**ECA polysaccharide chain length modulation protein (wzzE), Escherichia coli [P0AG00]**

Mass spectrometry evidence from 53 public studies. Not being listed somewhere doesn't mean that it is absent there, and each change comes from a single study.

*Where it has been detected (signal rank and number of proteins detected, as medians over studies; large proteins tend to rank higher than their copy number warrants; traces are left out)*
- cultured cells (Escherichia coli with Escherichia virus T7); #860 of 2700 (1 study)
- biofilm; #870 of 2100 (2 studies, 760 to 980)
- cultured cells; #970 of 1900 (43 studies, middle half 800 to 1100)
- cultured cells (Escherichia coli with Piromyces finnis); #890 of 1600 (1 study)
- cultured cells (Escherichia coli with Escherichia phage hildybeyeler); #1100 of 2400 (1 study)

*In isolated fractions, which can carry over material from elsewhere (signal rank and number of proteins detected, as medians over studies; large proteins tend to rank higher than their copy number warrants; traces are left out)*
- cultured cells, outer membrane; #45 of 400 (1 study)
- cultured cells, membrane vesicles, gradient fraction 5; #110 of 2000 (1 study)
- cultured cells, membrane vesicles, gradient fraction 4; #120 of 2000 (1 study)
- cultured cells, membrane vesicles, gradient fraction 6; #130 of 2000 (1 study)
- cultured cells, membrane vesicles, gradient fraction 3; #150 of 1600 (1 study)
- cultured cells, membrane vesicles, gradient fraction 7; #180 of 2000 (1 study)
- cultured cells, membrane vesicles, gradient fraction 11; #240 of 1900 (1 study)
- cultured cells, membranes; #230 of 1600 (2 studies, 180 to 280)
- cultured cells, insoluble fraction; #290 of 1900 (1 study)
- cultured cells, membrane vesicles, gradient fraction 8; #320 of 2000 (1 study)

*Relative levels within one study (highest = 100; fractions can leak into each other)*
- fractions of cultured cells: membrane vesicles, gradient fraction 4 100, membrane vesicles, gradient fraction 5 94, membrane vesicles, gradient fraction 6 78, membrane vesicles, gradient fraction 3 75, down to membrane vesicles 39
- fractions of cultured cells: Tris/SDS-soluble fraction 100, Tris/Triton X-100-soluble fraction 40

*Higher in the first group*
- periplasmic hGH production (Hbp signal peptide) vs empty vector [Escherichia coli W3110 Δrha cells carrying a rhamnose-inducible expression vector, grown in LB]: 2x (n=3)
- 90 min outgrowth vs stationary phase (0 min) [Escherichia coli K-12 cells growing in LB]: 1.8x (n=2)

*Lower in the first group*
- pta mutant vs wild type [Escherichia coli cells]: 1.6x (n=3)
- recA deletion vs wild type, both treated with ciprofloxacin [Escherichia coli clinical isolate FI10 cultures in LB medium]: 1.5x (n=6)
- recA deletion vs wild type, both treated with ciprofloxacin [Escherichia coli clinical isolate FI14 cultures in LB medium]: 1.6x (n=6)

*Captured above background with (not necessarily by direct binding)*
- PpiD-SPA pull-down vs control pull-down [anti-FLAG pull-downs of peptidisc-reconstituted membrane proteome from Escherichia coli K-12 cells]: 3x (n=6)

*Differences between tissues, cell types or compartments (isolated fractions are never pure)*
- Tris/Triton X-100-soluble fraction vs Tris-soluble fraction [Escherichia coli K-12 MG1655 cells grown in LB to early stationary phase]: quantified only in Triton-soluble (n=3)
- Tris/SDS-soluble fraction vs Tris-soluble fraction [Escherichia coli K-12 MG1655 cells grown in LB to early stationary phase]: quantified only in SDS-soluble (n=3)